Bacteroides thetaiotaomicron TPR domain protein (BT_2844)

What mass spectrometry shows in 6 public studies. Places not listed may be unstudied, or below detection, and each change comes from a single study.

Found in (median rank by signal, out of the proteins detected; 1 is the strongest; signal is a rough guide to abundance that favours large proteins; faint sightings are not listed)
• cultured cells; #21 of 1900 (4 studies, 17 to 32)
• cultured cells (Bacteroides thetaiotaomicron with Agathobacter rectalis); #36 of 2000 (1 study)

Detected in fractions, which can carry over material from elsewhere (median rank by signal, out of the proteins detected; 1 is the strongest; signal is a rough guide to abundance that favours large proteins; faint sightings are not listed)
• cultured cells, membranes; #3 of 3200 (1 study)
• cultured cells, outer membrane vesicles; #190 of 760 (1 study)

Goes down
• whole cells of Bacteroides thetaiotaomicron VPI-5482; BT1221 (G6PDH) deletion vs wild type: 1.7x (n=6)